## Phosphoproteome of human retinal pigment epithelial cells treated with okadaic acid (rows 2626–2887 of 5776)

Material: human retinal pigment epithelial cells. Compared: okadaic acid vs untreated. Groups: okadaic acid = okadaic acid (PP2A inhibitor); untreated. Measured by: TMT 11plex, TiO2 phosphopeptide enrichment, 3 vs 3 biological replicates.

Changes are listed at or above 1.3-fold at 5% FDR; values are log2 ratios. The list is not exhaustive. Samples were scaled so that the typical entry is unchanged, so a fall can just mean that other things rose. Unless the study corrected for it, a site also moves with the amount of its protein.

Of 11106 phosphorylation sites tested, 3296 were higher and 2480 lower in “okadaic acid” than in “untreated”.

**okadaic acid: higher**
Gene	Residue	Protein id	Protein name	Log2 fold change	q
NR3C1	S134	P04150	Glucocorticoid receptor	+1.2	0.0001
PARN	S623	O95453	Poly(A)-specific ribonuclease PARN	+1.2	0.0004
PLIN3	S148	O60664	Perilipin-3	+1.2	0.0001
EIF5	S8	P55010	Eukaryotic translation initiation factor 5	+1.2	0.0002
VASP	S305	P50552	Vasodilator-stimulated phosphoprotein	+1.2	0.003
INF2	S574	Q27J81	Inverted formin-2	+1.2	2e-05
RAB11FIP1	S280	Q6WKZ4	Rab11 family-interacting protein 1	+1.2	5e-05
PHLDB2	S965	Q86SQ0	Pleckstrin homology-like domain family B member 2	+1.2	0.0002
LMO7	S300	Q8WWI1	LIM domain only protein 7	+1.2	4e-05
LRRFIP1	T295	Q32MZ4	Leucine-rich repeat flightless-interacting protein 1	+1.2	4e-05
CEP170	S181	Q5SW79	Centrosomal protein of 170 kDa	+1.2	6e-05
CAMSAP2	S982	Q08AD1	Calmodulin-regulated spectrin-associated protein 2	+1.2	6e-05
MAP7D1	S366	Q3KQU3	MAP7 domain-containing protein 1	+1.2	0.0004
TOP2B	S1576	Q02880	DNA topoisomerase 2-beta	+1.2	0.0002
ARHGAP1	S27	Q07960	Rho GTPase-activating protein 1	+1.2	0.0003
LASP1	T104	Q14847	LIM and SH3 domain protein 1	+1.2	0.0004
ZFAND5	S72	O76080	AN1-type zinc finger protein 5	+1.2	0.0002
MCMBP	S193	Q9BTE3	Mini-chromosome maintenance complex-binding protein	+1.2	0.0004
ADD3	S423	Q9UEY8	Gamma-adducin	+1.2	6e-05
DDX3X	S102	O00571	ATP-dependent RNA helicase DDX3X	+1.2	0.0001
GORASP2	T415	Q9H8Y8	Golgi reassembly-stacking protein 2	+1.2	0.0003
APBB2	S123	Q92870	Amyloid beta precursor protein binding family B member 2	+1.2	0.001
MSH6	S935	P52701	DNA mismatch repair protein Msh6	+1.2	0.004
TP53BP1	S771	Q12888	TP53-binding protein 1	+1.2	0.0004
EIF4ENIF1	S138	Q9NRA8	Eukaryotic translation initiation factor 4E transporter	+1.2	2e-05
HSPB1	S176	P04792	Heat shock protein beta-1	+1.2	7e-05
TLK2	T72	Q86UE8	Serine/threonine-protein kinase tousled-like 2	+1.2	0.0002
BIRC6	S2953	Q9NR09	Dual E2 ubiquitin-conjugating enzyme/E3 ubiquitin-protein ligase BIRC6	+1.2	5e-05
PRRC2C	S395	Q9Y520	Protein PRRC2C	+1.2	1e-05
PPP1R13L	S280	Q8WUF5	RelA-associated inhibitor	+1.2	0.0003
CASP4	S274	P49662	Caspase-4	+1.2	4e-05
RILPL1	S358	Q5EBL4	RILP-like protein 1	+1.2	0.0008
CIRBP	S138	Q14011	Cold-inducible RNA-binding protein	+1.2	7e-05
AKT1S1	T246	Q96B36	Proline-rich AKT1 substrate 1	+1.2	0.02
IRF2BPL	S334	Q9H1B7	Probable E3 ubiquitin-protein ligase IRF2BPL	+1.2	3e-05
TRRAP	S2051	Q9Y4A5	Transformation/transcription domain-associated protein	+1.2	3e-06
ZBTB38	S1153	Q8NAP3	Zinc finger and BTB domain-containing protein 38	+1.2	8e-06
RAI14	S905	Q9P0K7	Ankycorbin	+1.2	0.001
PPP6R3	S579	Q5H9R7	Serine/threonine-protein phosphatase 6 regulatory subunit 3	+1.2	1e-05
LRP1	S4523	Q07954	Prolow-density lipoprotein receptor-related protein 1	+1.2	0.0009
MAP7D1	S399	Q3KQU3	MAP7 domain-containing protein 1	+1.2	0.0001
LMO7	S276	Q8WWI1	LIM domain only protein 7	+1.2	0.0005
DSG2	S680	Q14126	Desmoglein-2	+1.2	0.0006
CENPV	S47	Q7Z7K6	Centromere protein V	+1.2	0.0002
ASB1	S15	Q9Y576	Ankyrin repeat and SOCS box protein 1	+1.2	0.0004
TANC1	S67	Q9C0D5	Protein TANC1	+1.2	0.002
ATAD2	S1302	Q6PL18	ATPase family AAA domain-containing protein 2	+1.2	0.004
SPECC1L	S835	Q69YQ0	Cytospin-A	+1.2	1e-05
AHNAK2	S3435	Q8IVF2	Protein AHNAK2	+1.2	7e-05
RBM26	S608	Q5T8P6	RNA-binding protein 26	+1.2	6e-05
ACIN1	S377	Q9UKV3	Apoptotic chromatin condensation inducer in the nucleus	+1.2	0.0003
STAU2	T488 and/or S492	Q9NUL3	Double-stranded RNA-binding protein Staufen homolog 2	+1.2	4e-05
ARAP3	S1337	Q8WWN8	Arf-GAP with Rho-GAP domain, ANK repeat and PH domain-containing protein 3	+1.2	0.0005
RAI14	S419	Q9P0K7	Ankycorbin	+1.2	1e-05
NUMA1	S1769	Q14980	Nuclear mitotic apparatus protein 1	+1.2	0.0002
SMTN	S301	P53814	Smoothelin	+1.2	0.003
MATR3	S533	P43243	Matrin-3	+1.2	0.0007
CNN3	S162	Q15417	Calponin-3	+1.1	2e-05
PI4KB	T517	Q9UBF8	Phosphatidylinositol 4-kinase beta	+1.1	1e-05
PHF3	S680	Q92576	PHD finger protein 3	+1.1	3e-05
KIF20B	S206	Q96Q89	Kinesin-like protein KIF20B	+1.1	4e-05
EP400	T1624	Q96L91	E1A-binding protein p400	+1.1	0.0008
PPME1	S243	Q9Y570	Protein phosphatase methylesterase 1	+1.1	1e-05
DYNC1LI2	S383	O43237	Cytoplasmic dynein 1 light intermediate chain 2	+1.1	0.0001
MCM6	S271	Q14566	DNA replication licensing factor MCM6	+1.1	5e-05
FKBP15	S1195	Q5T1M5	FK506-binding protein 15	+1.1	0.0002
EML1	S113	O00423	Echinoderm microtubule-associated protein-like 1	+1.1	1e-05
LBR	S67	Q14739	Delta(14)-sterol reductase LBR	+1.1	1e-05
SEC23IP	S740	Q9Y6Y8	SEC23-interacting protein	+1.1	8e-05
MAP4	T282	P27816	Microtubule-associated protein 4	+1.1	6e-05
MTCL1	T1831	Q9Y4B5	Microtubule cross-linking factor 1	+1.1	0.0005
CSTF2	T317	P33240	Cleavage stimulation factor subunit 2	+1.1	3e-05
NUCKS1	S14	Q9H1E3	Nuclear ubiquitous casein and cyclin-dependent kinase substrate 1	+1.1	0.005
RBMX/RBMXL1	S251	P38159	RNA-binding motif protein, X chromosome	+1.1	0.001
GIGYF2	S30	Q6Y7W6	GRB10-interacting GYF protein 2	+1.1	4e-05
BAG3	S198	O95817	BAG family molecular chaperone regulator 3	+1.1	0.0004
KIF20A	S528	O95235	Kinesin-like protein KIF20A	+1.1	0.001
NCBP3	S530	Q53F19	Nuclear cap-binding protein subunit 3	+1.1	7e-05
CHD1L	S628	Q86WJ1	Chromodomain-helicase-DNA-binding protein 1-like	+1.1	1e-05
MAPK1	T185	P28482	Mitogen-activated protein kinase 1	+1.1	3e-05
AHNAK	S2397	Q09666	Neuroblast differentiation-associated protein AHNAK	+1.1	0.0004
PHLDB2	T898	Q86SQ0	Pleckstrin homology-like domain family B member 2	+1.1	3e-05
NAV3	S1189	Q8IVL0	Neuron navigator 3	+1.1	1e-05
GTF2I	S103	P78347	General transcription factor II-I	+1.1	2e-05
TRIM28	S473	Q13263	Transcription intermediary factor 1-beta	+1.1	1e-05
SF3B1	T248	O75533	Splicing factor 3B subunit 1	+1.1	0.0002
FAM83G	S760	A6ND36	Protein FAM83G	+1.1	0.0001
PSMC4	S28	P43686	26S proteasome regulatory subunit 6B	+1.1	7e-05
RAB11FIP5	S382	Q9BXF6	Rab11 family-interacting protein 5	+1.1	9e-06
PIKFYVE	T309	Q9Y2I7	1-phosphatidylinositol 3-phosphate 5-kinase	+1.1	7e-05
PLEKHA5	S410	Q9HAU0	Pleckstrin homology domain-containing family A member 5	+1.1	8e-06
AHNAK	S5830	Q09666	Neuroblast differentiation-associated protein AHNAK	+1.1	0.0006
TBC1D1	S559	Q86TI0	TBC1 domain family member 1	+1.1	0.0003
LMNA	S407	P02545	Prelamin-A/C	+1.1	2e-05
PCLAF	S28	Q15004	PCNA-associated factor	+1.1	0.0001
CTNND1	S349	O60716	Catenin delta-1	+1.1	0.0001
NUFIP2	S112	Q7Z417	FMR1-interacting protein NUFIP2	+1.1	5e-05
PRKD1	S239	Q15139	Serine/threonine-protein kinase D1	+1.1	0.0006
TCOF1	S328	Q13428	Treacle protein	+1.1	0.008
SNX2	S277	O60749	Sorting nexin-2	+1.1	6e-05
CLINT1	T308	Q14677	Clathrin interactor 1	+1.1	0.0002
AKAP12	S248	Q02952	A-kinase anchor protein 12	+1.1	0.0003
ZC3H13	T237 and/or S238	Q5T200	Zinc finger CCCH domain-containing protein 13	+1.1	1e-05
UFD1	S299	Q92890	Ubiquitin recognition factor in ER-associated degradation protein 1	+1.1	2e-05
CEP170	T664	Q5SW79	Centrosomal protein of 170 kDa	+1.1	7e-06
CTTN	S150	Q14247	Src substrate cortactin	+1.1	0.0002
CTNND1	S352	O60716	Catenin delta-1	+1.1	9e-05
PRR11	S242	Q96HE9	Proline-rich protein 11	+1.1	0.0003
PLEC	S2039	Q15149	Plectin	+1.1	0.0003
NUP214	S651	P35658	Nuclear pore complex protein Nup214	+1.1	0.0003
ZMYM4	S162	Q5VZL5	Zinc finger MYM-type protein 4	+1.1	4e-05
XRCC6	S520	P12956	X-ray repair cross-complementing protein 6	+1.1	0.0008
MYLK	S343	Q15746	Myosin light chain kinase, smooth muscle	+1.1	0.0002
EHD2	S468	Q9NZN4	EH domain-containing protein 2	+1.1	0.0001
SPCS2	T28	Q15005	Signal peptidase complex subunit 2	+1.1	0.003
FMNL3	S480	Q8IVF7	Formin-like protein 3	+1.1	0.0001
NUP50	S221	Q9UKX7	Nuclear pore complex protein Nup50	+1.1	1e-05
CHD1	S1622	O14646	Chromodomain-helicase-DNA-binding protein 1	+1.1	0.01
HIVEP1	S698	P15822	Zinc finger protein 40	+1.1	0.001
PRKDC	T2609	P78527	DNA-dependent protein kinase catalytic subunit	+1.1	0.0009
VIPAS39	T21	Q9H9C1	Spermatogenesis-defective protein 39 homolog	+1.1	0.0004
KLC2	S557	Q9H0B6	Kinesin light chain 2	+1.1	0.0006
DNMBP	T688	Q6XZF7	Dynamin-binding protein	+1.1	0.009
WDR13	S111 and/or S116	Q9H1Z4	WD repeat-containing protein 13	+1.1	8e-05
ZNF644	S1312	Q9H582	Zinc finger protein 644	+1.1	0.0005
RPL24	S86	P83731	Large ribosomal subunit protein eL24	+1.1	8e-05
KPNA3	S56	O00505	Importin subunit alpha-4	+1.1	0.007
UFL1	S431	O94874	E3 UFM1-protein ligase 1	+1.1	0.0008
SF3B1	T436	O75533	Splicing factor 3B subunit 1	+1.1	0.0004
RNF10	S128	Q8N5U6	E3 ubiquitin-protein ligase RNF10	+1.1	0.0004
DMXL2	S932	Q8TDJ6	DmX-like protein 2	+1.1	4e-05

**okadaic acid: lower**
Gene	Site	Accession	Protein	Log2 fold change	q
MAP1A	S986	P78559	Microtubule-associated protein 1A	-0.5	0.01
ALG3	S13	Q92685	Dol-P-Man:Man(5)GlcNAc(2)-PP-Dol alpha-1,3-mannosyltransferase	-0.5	0.03
MPHOSPH8	S392	Q99549	M-phase phosphoprotein 8	-0.5	0.002
PIMREG	S16	Q9BSJ6	Protein PIMREG	-0.5	0.002
SRRM2	S952	Q9UQ35	Serine/arginine repetitive matrix protein 2	-0.5	0.002
MPHOSPH10	S242	O00566	U3 small nucleolar ribonucleoprotein protein MPP10	-0.5	0.009
DTNBP1	S349	Q96EV8	Dysbindin	-0.5	0.0003
RERE	S594	Q9P2R6	Arginine-glutamic acid dipeptide repeats protein	-0.5	0.02
MAP3K7	S439	O43318	Mitogen-activated protein kinase kinase kinase 7	-0.5	0.001
ARHGEF7	S676	Q14155	Rho guanine nucleotide exchange factor 7	-0.5	0.001
SFSWAP	S868	Q12872	Splicing factor, suppressor of white-apricot homolog	-0.5	0.002
TIAM1	S231	Q13009	Rho guanine nucleotide exchange factor TIAM1	-0.5	0.002
SRRM1	S431	Q8IYB3	Serine/arginine repetitive matrix protein 1	-0.5	0.001
SLC10A7	S279	Q0GE19	Sodium/bile acid cotransporter 7	-0.5	0.007
WDR44	S162	Q5JSH3	WD repeat-containing protein 44	-0.5	0.002
SCAF1	S724	Q9H7N4	Splicing factor, arginine/serine-rich 19	-0.5	0.0008
MPRIP	S1022	Q6WCQ1	Myosin phosphatase Rho-interacting protein	-0.5	0.05
RIOK2	S337	Q9BVS4	Serine/threonine-protein kinase RIO2	-0.5	0.002
RPRD1B	S134	Q9NQG5	Regulation of nuclear pre-mRNA domain-containing protein 1B	-0.5	0.0008
KANK2	T84	Q63ZY3	KN motif and ankyrin repeat domain-containing protein 2	-0.5	0.02
PWP1	S57	Q13610	Periodic tryptophan protein 1 homolog	-0.5	0.0005
DNMBP	S659	Q6XZF7	Dynamin-binding protein	-0.5	0.0009
EIF5B	S137	O60841	Eukaryotic translation initiation factor 5B	-0.5	0.001
NOLC1	S563	Q14978	Nucleolar and coiled-body phosphoprotein 1	-0.5	0.003
RAI1	S1191	Q7Z5J4	Retinoic acid-induced protein 1	-0.5	0.0004
AKAP17A	S640	Q02040	A-kinase anchor protein 17A	-0.5	0.002
RABGAP1	T996	Q9Y3P9	Rab GTPase-activating protein 1	-0.5	0.0003
GTF3C4	S611	Q9UKN8	General transcription factor 3C polypeptide 4	-0.5	0.0003
ARHGAP12	S240	Q8IWW6	Rho GTPase-activating protein 12	-0.5	0.0002
HNRNPM	S701	P52272	Heterogeneous nuclear ribonucleoprotein M	-0.5	0.003
DDX54	S782	Q8TDD1	ATP-dependent RNA helicase DDX54	-0.5	0.0003
ACIN1	S386 and/or S388	Q9UKV3	Apoptotic chromatin condensation inducer in the nucleus	-0.5	0.0006
POLD3	T314	Q15054	DNA polymerase delta subunit 3	-0.5	0.001
UIMC1	S463	Q96RL1	BRCA1-A complex subunit RAP80	-0.5	0.004
BCL7C	S126	Q8WUZ0	B-cell CLL/lymphoma 7 protein family member C	-0.5	0.001
DEAF1	S176	O75398	Deformed epidermal autoregulatory factor 1 homolog	-0.5	0.003
MCM3	T722	P25205	DNA replication licensing factor MCM3	-0.5	0.001
TCOF1	S1378	Q13428	Treacle protein	-0.5	0.0005
CPSF2	S419 and/or S420 and/or S423	Q9P2I0	Cleavage and polyadenylation specificity factor subunit 2	-0.5	0.0005
PLEC	S4616	Q15149	Plectin	-0.5	0.005
CCNK	S329	O75909	Cyclin-K	-0.5	0.0008
AKAP11	T981	Q9UKA4	A-kinase anchor protein 11	-0.5	0.006
CCDC85A	S358	Q96PX6	Coiled-coil domain-containing protein 85A	-0.5	0.02
ATG9A	S735	Q7Z3C6	Autophagy-related protein 9A	-0.5	0.0006
ATRX	S1348 and/or S1352	P46100	Transcriptional regulator ATRX	-0.5	0.0003
SHROOM3	S910	Q8TF72	Protein Shroom3	-0.5	0.003
KLC2	S610	Q9H0B6	Kinesin light chain 2	-0.5	0.002
SRRM2	S954	Q9UQ35	Serine/arginine repetitive matrix protein 2	-0.5	0.002
DDA1	S33	Q9BW61	DET1- and DDB1-associated protein 1	-0.5	0.003
MCM3	S711	P25205	DNA replication licensing factor MCM3	-0.5	0.0005
DDX55	S594	Q8NHQ9	ATP-dependent RNA helicase DDX55	-0.5	0.02
SLC26A6	S752	Q9BXS9	Solute carrier family 26 member 6	-0.5	0.03
IWS1	S400	Q96ST2	Protein IWS1 homolog	-0.5	0.0003
TSC22D4	T229	Q9Y3Q8	TSC22 domain family protein 4	-0.5	0.005
DDX20	S678	Q9UHI6	Probable ATP-dependent RNA helicase DDX20	-0.5	0.04
YEATS2	S118	Q9ULM3	YEATS domain-containing protein 2	-0.5	0.007
VPS4A	S99	Q9UN37	Vacuolar protein sorting-associated protein 4A	-0.5	0.0003
RBM17	S155	Q96I25	Splicing factor 45	-0.5	0.001
SRRM1	S607	Q8IYB3	Serine/arginine repetitive matrix protein 1	-0.5	0.0004
DHX29	S200	Q7Z478	ATP-dependent RNA helicase DHX29	-0.5	0.001
TOP2B	S1552	Q02880	DNA topoisomerase 2-beta	-0.5	0.0004
CCDC61	S376	Q9Y6R9	Centrosomal protein CCDC61	-0.5	0.002
RCC1	S11	P18754	Regulator of chromosome condensation	-0.5	0.0004
WDR43	S590	Q15061	WD repeat-containing protein 43	-0.5	0.0005
YJU2	S213 and/or S220	Q9BW85	Splicing factor YJU2	-0.5	0.001
TOP1	S394	P11387	DNA topoisomerase 1	-0.5	0.01
APTX	S132	Q7Z2E3	Aprataxin	-0.5	0.002
MLLT6	S218 and/or S220 and/or S222	P55198	Protein AF-17	-0.5	0.004
LIMK1	S298	P53667	LIM domain kinase 1	-0.5	0.002
H1-4	S2	P10412	Histone H1.4	-0.5	0.001
ANKS1A	S663	Q92625	Ankyrin repeat and SAM domain-containing protein 1A	-0.5	0.004
HNRNPUL2	S161	Q1KMD3	Heterogeneous nuclear ribonucleoprotein U-like protein 2	-0.5	0.001
H1-4	T4	P10412	Histone H1.4	-0.5	0.002
SMNDC1	S201	O75940	Survival of motor neuron-related-splicing factor 30	-0.5	0.004
RBM6	S1025	P78332	RNA-binding protein 6	-0.5	0.0006
TP53BP1	S1362	Q12888	TP53-binding protein 1	-0.5	0.0007
HDGFL2	S366	Q7Z4V5	Hepatoma-derived growth factor-related protein 2	-0.5	0.002
HMGXB4	S497	Q9UGU5	HMG domain-containing protein 4	-0.5	0.002
SPECC1L	S832	Q69YQ0	Cytospin-A	-0.5	0.001
SLC9A1	S785	P19634	Sodium/hydrogen exchanger 1	-0.5	0.0008
CLASRP	S456	Q8N2M8	CLK4-associating serine/arginine rich protein	-0.5	0.04
LIG1	T195	P18858	DNA ligase 1	-0.5	0.0007
NCL	T69	P19338	Nucleolin	-0.5	0.0003
CANX	S554	P27824	Calnexin	-0.5	0.004
ANLN	S295	Q9NQW6	Anillin	-0.5	0.003
NCOR2	S1971	Q9Y618	Nuclear receptor corepressor 2	-0.5	0.02
MAP1A	S1797	P78559	Microtubule-associated protein 1A	-0.5	0.001
HSP90AA1	S453	P07900	Heat shock protein HSP 90-alpha	-0.5	0.003
FNDC3A	S203	Q9Y2H6	Fibronectin type-III domain-containing protein 3A	-0.5	0.0007
NCAPD3	S1329	P42695	Condensin-2 complex subunit D3	-0.5	0.005
RETREG3	S258 and/or S260	Q86VR2	Reticulophagy regulator 3	-0.5	0.006
SETD2	S614	Q9BYW2	Histone-lysine N-methyltransferase SETD2	-0.5	0.001
PHC3	S266	Q8NDX5	Polyhomeotic-like protein 3	-0.5	0.003
FGD6	S515	Q6ZV73	FYVE, RhoGEF and PH domain-containing protein 6	-0.5	0.002
TCF20	S1322	Q9UGU0	Transcription factor 20	-0.5	0.0007
EIF3B	S154	P55884	Eukaryotic translation initiation factor 3 subunit B	-0.5	0.007
TJP1	S131	Q07157	Tight junction protein 1	-0.5	0.0006
MAP1B	S1312	P46821	Microtubule-associated protein 1B	-0.5	0.003
PDS5B	S1283	Q9NTI5	Sister chromatid cohesion protein PDS5 homolog B	-0.5	0.001
MAP1B	T704	P46821	Microtubule-associated protein 1B	-0.5	0.004
RPL4	S295	P36578	Large ribosomal subunit protein uL4	-0.5	0.0005
MAP1A	S667	P78559	Microtubule-associated protein 1A	-0.5	0.0007
PBDC1	S181	Q9BVG4	Protein PBDC1	-0.5	0.007
DIAPH2	S172	O60879	Protein diaphanous homolog 2	-0.5	0.001
POLD3	T311	Q15054	DNA polymerase delta subunit 3	-0.5	0.002
SRRM1	S750	Q8IYB3	Serine/arginine repetitive matrix protein 1	-0.5	0.003
C9orf78	S261	Q9NZ63	Splicing factor C9orf78	-0.5	0.002
NCOR1	S2136	O75376	Nuclear receptor corepressor 1	-0.5	0.0005
OSBP	S351	P22059	Oxysterol-binding protein 1	-0.5	0.0008
MLPH	S162	Q9BV36	Melanophilin	-0.5	0.001
SRRM2	S1561	Q9UQ35	Serine/arginine repetitive matrix protein 2	-0.5	0.002
SRRM2	S456	Q9UQ35	Serine/arginine repetitive matrix protein 2	-0.5	0.001
NOLC1	S538	Q14978	Nucleolar and coiled-body phosphoprotein 1	-0.5	0.001
ZBTB21	S435	Q9ULJ3	Zinc finger and BTB domain-containing protein 21	-0.5	0.001
SRRM1	S616	Q8IYB3	Serine/arginine repetitive matrix protein 1	-0.5	0.0003
DSN1	S81	Q9H410	Kinetochore-associated protein DSN1 homolog	-0.5	0.0005
DNAJB2	S313	P25686	DnaJ homolog subfamily B member 2	-0.5	0.0006
SMARCA5	S66	O60264	SWI/SNF-related matrix-associated actin-dependent regulator of chromatin subfamily A member 5	-0.5	0.002
CLASP1	S559	Q7Z460	CLIP-associating protein 1	-0.5	0.002
TRIM14	T137 and/or T140 and/or Y144	Q14142	Tripartite motif-containing protein 14	-0.5	0.01
HIVEP1	S130	P15822	Zinc finger protein 40	-0.5	0.01
RAB11FIP4	S298	Q86YS3	Rab11 family-interacting protein 4	-0.5	0.0004
NOP2	S786	P46087	28S rRNA (cytosine(4447)-C(5))-methyltransferase	-0.5	0.001
SRRM1	S725	Q8IYB3	Serine/arginine repetitive matrix protein 1	-0.5	0.002
ATRX	S856	P46100	Transcriptional regulator ATRX	-0.5	0.002
RBM15B	S109	Q8NDT2	Putative RNA-binding protein 15B	-0.5	0.0006
MTMR4	S629	Q9NYA4	Phosphatidylinositol-3,5-bisphosphate 3-phosphatase MTMR4	-0.5	0.02
RFFL	S226	Q8WZ73	E3 ubiquitin-protein ligase rififylin	-0.5	0.02
PML	S40	P29590	Protein PML	-0.5	0.0006
SRRM2	S839	Q9UQ35	Serine/arginine repetitive matrix protein 2	-0.5	0.005
KHNYN	S10	O15037	Protein KHNYN	-0.5	0.003